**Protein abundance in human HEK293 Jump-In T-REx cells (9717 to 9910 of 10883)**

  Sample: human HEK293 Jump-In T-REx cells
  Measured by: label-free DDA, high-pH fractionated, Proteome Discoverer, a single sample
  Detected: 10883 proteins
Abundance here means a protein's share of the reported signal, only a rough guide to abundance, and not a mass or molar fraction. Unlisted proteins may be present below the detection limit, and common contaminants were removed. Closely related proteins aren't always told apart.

| Gene name | Protein id | Name | Amount (ppm) |
| --- | --- | --- | --- |
| PKD1 | P98161 | Polycystin-1 | 0.53 |
| THSD4 | Q6ZMP0 | Thrombospondin type-1 domain-containing protein 4 | 0.52 |
| SP8 | Q8IXZ3 | Transcription factor Sp8 | 0.52 |
| GALNTL6 | Q49A17 | Polypeptide N-acetylgalactosaminyltransferase-like 6 | 0.52 |
| ZNF688 | P0C7X2 | Zinc finger protein 688 | 0.52 |
| ZNF467 | Q7Z7K2 | Zinc finger protein 467 | 0.52 |
| MAPK6 | Q16659 | Mitogen-activated protein kinase 6 | 0.52 |
| AGAP2 | Q99490 | Arf-GAP with GTPase, ANK repeat and PH domain-containing protein 2 | 0.52 |
| HAS2 | Q92819 | Hyaluronan synthase 2 | 0.52 |
| ABRACL | Q9P1F3 | Costars family protein ABRACL | 0.52 |
| ACACB | O00763 | Acetyl-CoA carboxylase 2 | 0.52 |
| NAT8 | Q9UHE5 | N-acetyltransferase 8 | 0.52 |
| INSIG1 | O15503 | Insulin-induced gene 1 protein | 0.52 |
| FILIP1 | Q7Z7B0 | Filamin-A-interacting protein 1 | 0.52 |
| KCNB2 | Q92953 | Potassium voltage-gated channel subfamily B member 2 | 0.52 |
| RASAL1 | O95294 | RasGAP-activating-like protein 1 | 0.52 |
| ZNRF1 | Q8ND25 | E3 ubiquitin-protein ligase ZNRF1 | 0.52 |
| NLK | Q9UBE8 | Serine/threonine-protein kinase NLK | 0.52 |
| LETM2 | Q2VYF4 | LETM1 domain-containing protein LETM2, mitochondrial | 0.52 |
| NUDT18 | Q6ZVK8 | 8-oxo-dGDP phosphatase NUDT18 | 0.52 |
| ABCC6 | O95255 | ATP-binding cassette sub-family C member 6 | 0.52 |
| NTS | P30990 | Neurotensin/neuromedin N | 0.51 |
| ZNF697 | Q5TEC3 | Zinc finger protein 697 | 0.51 |
| ADCK5 | Q3MIX3 | Uncharacterized aarF domain-containing protein kinase 5 | 0.51 |
| SPATA24 | Q86W54 | Spermatogenesis-associated protein 24 | 0.51 |
| MPND | Q8N594 | MPN domain-containing protein | 0.51 |
| SNX22 | Q96L94 | Sorting nexin-22 | 0.51 |
| VAMP4 | O75379 | Vesicle-associated membrane protein 4 | 0.51 |
| STEAP1 | Q9UHE8 | STEAP1 protein | 0.51 |
| MAP3K8 | P41279 | Mitogen-activated protein kinase kinase kinase 8 | 0.51 |
| ANKRD63 | C9JTQ0 | Ankyrin repeat domain-containing protein 63 | 0.51 |
| FAM168A | Q92567 | Protein FAM168A | 0.51 |
| ADGRB1 | O14514 | Adhesion G protein-coupled receptor B1 | 0.51 |
| CDNF | Q49AH0 | Cerebral dopamine neurotrophic factor | 0.51 |
| ZNF585B | Q52M93 | Zinc finger protein 585B | 0.51 |
| PI3 | P19957 | Elafin | 0.5 |
| MUC17 | Q685J3 | Mucin-17 | 0.5 |
| RCAN1 | P53805 | Calcipressin-1 | 0.5 |
| CDHR2 | Q9BYE9 | Cadherin-related family member 2 | 0.5 |
| MTCL3 | Q5TF21 | Microtubule cross-linking factor 3 | 0.5 |
| ZC3H12D | A2A288 | Probable ribonuclease ZC3H12D | 0.5 |
| LRRC34 | Q8IZ02 | Leucine-rich repeat-containing protein 34 | 0.5 |
| ZBTB16 | Q05516 | Zinc finger and BTB domain-containing protein 16 | 0.5 |
| BAMBI | Q13145 | BMP and activin membrane-bound inhibitor homolog | 0.5 |
| ABCG2 | Q9UNQ0 | Broad substrate specificity ATP-binding cassette transporter ABCG2 | 0.5 |
| EVA1B | Q9NVM1 | Protein eva-1 homolog B | 0.5 |
| WNT5B | Q9H1J7 | Protein Wnt-5b | 0.5 |
| TMEM248 | Q9NWD8 | Transmembrane protein 248 | 0.5 |
| RAD52 | P43351 | DNA repair protein RAD52 homolog | 0.49 |
| PLAU | P00749 | Urokinase-type plasminogen activator | 0.49 |
| RNF146 | Q9NTX7 | E3 ubiquitin-protein ligase RNF146 | 0.49 |
| CCNE2 | O96020 | G1/S-specific cyclin-E2 | 0.49 |
| RELT | Q969Z4 | Tumor necrosis factor receptor superfamily member 19L | 0.49 |
| AZIN1 | O14977 | Antizyme inhibitor 1 | 0.49 |
| RAB15 | P59190 | Ras-related protein Rab-15 | 0.49 |
| PLD6 | Q8N2A8 | Mitochondrial cardiolipin hydrolase | 0.49 |
| STRA6 | Q9BX79 | Receptor for retinol uptake STRA6 | 0.49 |
| B4GALT6 | Q9UBX8 | Beta-1,4-galactosyltransferase 6 | 0.49 |
| CYP4F11 | Q9HBI6 | Cytochrome P450 4F11 | 0.49 |
| MMP24OS | A0A0U1RRL7 | Protein MMP24OS | 0.49 |
| PARPBP | Q9NWS1 | PCNA-interacting partner | 0.49 |
| PDIK1L | Q8N165 | Serine/threonine-protein kinase PDIK1L | 0.49 |
| ZNF875 | P10072 | Zinc finger protein 875 | 0.49 |
| C2orf88 | Q9BSF0 | Small membrane A-kinase anchor protein | 0.48 |
| TSPOAP1 | O95153 | Peripheral-type benzodiazepine receptor-associated protein 1 | 0.48 |
| C4BPA | P04003 | C4b-binding protein alpha chain | 0.48 |
| SLC39A1 | Q9NY26 | Zinc transporter ZIP1 | 0.48 |
| CCDC106 | Q9BWC9 | Coiled-coil domain-containing protein 106 | 0.48 |
| SLC1A1 | P43005 | Excitatory amino acid transporter 3 | 0.48 |
| CDH3 | P22223 | Cadherin-3 | 0.48 |
| NMU | P48645 | Neuromedin-U | 0.48 |
| KCTD13 | Q8WZ19 | BTB/POZ domain-containing adapter for CUL3-mediated RhoA degradation protein 1 | 0.48 |
| CTSS | P25774 | Cathepsin S | 0.48 |
| AFAP1L2 | Q8N4X5 | Actin filament-associated protein 1-like 2 | 0.47 |
| IGSF9 | Q9P2J2 | Protein turtle homolog A | 0.47 |
| ATXN7L1 | Q9ULK2 | Ataxin-7-like protein 1 | 0.47 |
| ULK2 | Q8IYT8 | Serine/threonine-protein kinase ULK2 | 0.47 |
| FICD | Q9BVA6 | Protein adenylyltransferase FICD | 0.47 |
| HOXB7 | P09629 | Homeobox protein Hox-B7 | 0.47 |
| COL4A1 | P02462 | Collagen alpha-1(IV) chain | 0.47 |
| TCF7 | P36402 | Transcription factor 7 | 0.47 |
| PLCXD1 | Q9NUJ7 | PI-PLC X domain-containing protein 1 | 0.47 |
| TMEM50A | O95807 | Transmembrane protein 50A | 0.47 |
| NXPH4 | O95158 | Neurexophilin-4 | 0.47 |
| PCSK7 | Q16549 | Proprotein convertase subtilisin/kexin type 7 | 0.47 |
| NOMO2 | Q5JPE7 | BOS complex subunit NOMO2 | 0.47 |
| DMRT3 | Q9NQL9 | Doublesex- and mab-3-related transcription factor 3 | 0.47 |
| TMPRSS2 | O15393 | Transmembrane protease serine 2 | 0.47 |
| ZNF654 | Q8IZM8 | Zinc finger protein 654 | 0.47 |
| CAPN9 | O14815 | Calpain-9 | 0.47 |
| COQ2 | Q96H96 | 4-hydroxybenzoate polyprenyltransferase, mitochondrial | 0.47 |
| SLC6A17 | Q9H1V8 | Sodium-dependent neutral amino acid transporter SLC6A17 | 0.47 |
| COX7C | P15954 | Cytochrome c oxidase subunit 7C, mitochondrial | 0.47 |
| CA4 | P22748 | Carbonic anhydrase 4 | 0.47 |
| NPR2 | P20594 | Atrial natriuretic peptide receptor 2 | 0.47 |
| WDR25 | Q64LD2 | WD repeat-containing protein 25 | 0.46 |
| MARCHF8 | Q5T0T0 | E3 ubiquitin-protein ligase MARCHF8 | 0.46 |
| CCDC102B | Q68D86 | Coiled-coil domain-containing protein 102B | 0.46 |
| TRAF1 | Q13077 | TNF receptor-associated factor 1 | 0.46 |
| POPDC1 | Q8NE79 | Popeye domain-containing protein 1 | 0.46 |
| MCPH1 | Q8NEM0 | Microcephalin | 0.46 |
| PDE11A | Q9HCR9 | Dual 3',5'-cyclic-AMP and -GMP phosphodiesterase 11A | 0.46 |
| NRSN2 | Q9GZP1 | Neurensin-2 | 0.46 |
| NKX6-1 | P78426 | Homeobox protein Nkx-6.1 | 0.46 |
| MIGA2 | Q7L4E1 | Mitoguardin 2 | 0.46 |
| TLE2 | Q04725 | Transducin-like enhancer protein 2 | 0.46 |
| SAYSD1 | Q9NPB0 | SAYSvFN domain-containing protein 1 | 0.46 |
| PTPRH | Q9HD43 | Receptor-type tyrosine-protein phosphatase H | 0.46 |
| CYP2U1 | Q7Z449 | Cytochrome P450 2U1 | 0.46 |
| BTN3A1 | O00481 | Butyrophilin subfamily 3 member A1 | 0.46 |
| ADAM23 | O75077 | Disintegrin and metalloproteinase domain-containing protein 23 | 0.46 |
| RRAGB | Q5VZM2 | Ras-related GTP-binding protein B | 0.46 |
| LHX4 | Q969G2 | LIM/homeobox protein Lhx4 | 0.45 |
| SKAP2 | O75563 | Src kinase-associated phosphoprotein 2 | 0.45 |
| HDAC10 | Q969S8 | Polyamine deacetylase HDAC10 | 0.45 |
| ENC1 | O14682 | Ectoderm-neural cortex protein 1 | 0.45 |
| PCSK2 | P16519 | Neuroendocrine convertase 2 | 0.45 |
| FHAD1 | B1AJZ9 | Forkhead-associated domain-containing protein 1 | 0.45 |
| EFHC1 | Q5JVL4 | EF-hand domain-containing protein 1 | 0.45 |
| SYT6 | Q5T7P8 | Synaptotagmin-6 | 0.45 |
| TRIM39 | Q9HCM9 | E3 ubiquitin-protein ligase TRIM39 | 0.45 |
| ITGB2 | P05107 | Integrin beta-2 | 0.45 |
| RHOBTB1 | O94844 | Rho-related BTB domain-containing protein 1 | 0.45 |
| ARHGEF19 | Q8IW93 | Rho guanine nucleotide exchange factor 19 | 0.45 |
| RASSF4 | Q9H2L5 | Ras association domain-containing protein 4 | 0.45 |
| IFI44 | Q8TCB0 | Interferon-induced protein 44 | 0.44 |
| BFAR | Q9NZS9 | Bifunctional apoptosis regulator | 0.44 |
| EZH1 | Q92800 | Histone-lysine N-methyltransferase EZH1 | 0.44 |
| VSTM2L | Q96N03 | V-set and transmembrane domain-containing protein 2-like protein | 0.44 |
| CDKL5 | O76039 | Cyclin-dependent kinase-like 5 | 0.44 |
| CALML4 | Q96GE6 | Calmodulin-like protein 4 | 0.44 |
| ZNF765 | Q7L2R6 | Zinc finger protein 765 | 0.44 |
| SLC25A16 | P16260 | Solute carrier family 25 member 16 | 0.44 |
| ENOX2 | Q16206 | Ecto-NOX disulfide-thiol exchanger 2 | 0.44 |
| ING1 | Q9UK53 | Inhibitor of growth protein 1 | 0.44 |
| SPATA33 | Q96N06 | Spermatogenesis-associated protein 33 | 0.44 |
| SIX5 | Q8N196 | Homeobox protein SIX5 | 0.44 |
| OGFOD2 | Q6N063 | 2-oxoglutarate and iron-dependent oxygenase domain-containing protein 2 | 0.44 |
| ZNF367 | Q7RTV3 | Zinc finger protein 367 | 0.44 |
| ZNF692 | Q9BU19 | Zinc finger protein 692 | 0.44 |
| CD7 | P09564 | T-cell antigen CD7 | 0.44 |
| TFPI | P10646 | Tissue factor pathway inhibitor | 0.44 |
| ROGDI | Q9GZN7 | Protein rogdi homolog | 0.44 |
| ANXA8 | P13928 | Annexin A8 | 0.44 |
| FOXN2 | P32314 | Forkhead box protein N2 | 0.44 |
| ZSWIM1 | Q9BR11 | Zinc finger SWIM domain-containing protein 1 | 0.44 |
| PITX1 | P78337 | Pituitary homeobox 1 | 0.44 |
| PLK2 | Q9NYY3 | Serine/threonine-protein kinase PLK2 | 0.44 |
| DAPP1 | Q9UN19 | Dual adapter for phosphotyrosine and 3-phosphotyrosine and 3-phosphoinositide | 0.44 |
| CDKL1 | Q00532 | Cyclin-dependent kinase-like 1 | 0.44 |
| PRDM8 | Q9NQV8 | PR domain zinc finger protein 8 | 0.44 |
| MTMR8 | Q96EF0 | Phosphatidylinositol-3,5-bisphosphate 3-phosphatase MTMR8 | 0.43 |
| HPGD | P15428 | 15-hydroxyprostaglandin dehydrogenase [NAD(+)] | 0.43 |
| SUSD1 | Q6UWL2 | Sushi domain-containing protein 1 | 0.43 |
| FBF1 | Q8TES7 | Fas-binding factor 1 | 0.43 |
| NR3C2 | P08235 | Mineralocorticoid receptor | 0.43 |
| DEFA6 | Q01524 | Defensin-6 | 0.43 |
| SETBP1 | Q9Y6X0 | SET-binding protein | 0.43 |
| CCDC136 | Q96JN2 | Coiled-coil domain-containing protein 136 | 0.43 |
| WNK4 | Q96J92 | Serine/threonine-protein kinase WNK4 | 0.43 |
| MAGEA10 | P43363 | Melanoma-associated antigen 10 | 0.43 |
| PRDM4 | Q9UKN5 | PR domain zinc finger protein 4 | 0.43 |
| FAM174B | Q3ZCQ3 | Membrane protein FAM174B | 0.43 |
| TLNRD1 | Q9H1K6 | Talin rod domain-containing protein 1 | 0.43 |
| ASPHD2 | Q6ICH7 | Aspartate beta-hydroxylase domain-containing protein 2 | 0.43 |
| IRF1 | P10914 | Interferon regulatory factor 1 | 0.43 |
| IKZF3 | Q9UKT9 | Zinc finger protein Aiolos | 0.43 |
| ZNF675 | Q8TD23 | Zinc finger protein 675 | 0.43 |
| ENTPD2 | Q9Y5L3 | Ectonucleoside triphosphate diphosphohydrolase 2 | 0.43 |
| SLC6A14 | Q9UN76 | Sodium- and chloride-dependent neutral and basic amino acid transporter B(0+) | 0.42 |
| SLC7A6OS | Q96CW6 | Probable RNA polymerase II nuclear localization protein SLC7A6OS | 0.42 |
| FAM117A | Q9C073 | Protein FAM117A | 0.42 |
| GATA2 | P23769 | Endothelial transcription factor GATA-2 | 0.42 |
| MYRIP | Q8NFW9 | Rab effector MyRIP | 0.42 |
| SPRED1 | Q7Z699 | Sprouty-related, EVH1 domain-containing protein 1 | 0.42 |
| NR4A1 | P22736 | Nuclear receptor subfamily 4immunitygroup A member 1 | 0.42 |
| TOX3 | O15405 | TOX high mobility group box family member 3 | 0.42 |
| SNX10 | Q9Y5X0 | Sorting nexin-10 | 0.42 |
| BNC2 | Q6ZN30 | Zinc finger protein basonuclin-2 | 0.42 |
| NAA11 | Q9BSU3 | N-alpha-acetyltransferase 11 | 0.42 |
| TENM2 | Q9NT68 | Teneurin-2 | 0.42 |
| PID1 | Q7Z2X4 | PTB-containing, cubilin and LRP1-interacting protein | 0.42 |
| SCARA3 | Q6AZY7 | Scavenger receptor class A member 3 | 0.42 |
| SOX21 | Q9Y651 | Transcription factor SOX-21 | 0.41 |
| F3 | P13726 | Tissue factor | 0.41 |
| NAIF1 | Q69YI7 | Nuclear apoptosis-inducing factor 1 | 0.41 |
| FAM222B | Q8WU58 | Protein FAM222B | 0.41 |
| ANXA9 | O76027 | Annexin A9 | 0.41 |
| CCND3 | P30281 | G1/S-specific cyclin-D3 | 0.41 |
| GCNT1 | Q02742 | Beta-1,3-galactosyl-O-glycosyl-glycoprotein beta-1,6-N-acetylglucosaminyltransferase | 0.41 |
| GPX7 | Q96SL4 | Glutathione peroxidase 7 | 0.41 |
| NXPE3 | Q969Y0 | NXPE family member 3 | 0.41 |
| PTCH1 | Q13635 | Protein patched homolog 1 | 0.41 |
| CAPN13 | Q6MZZ7 | Calpain-13 | 0.41 |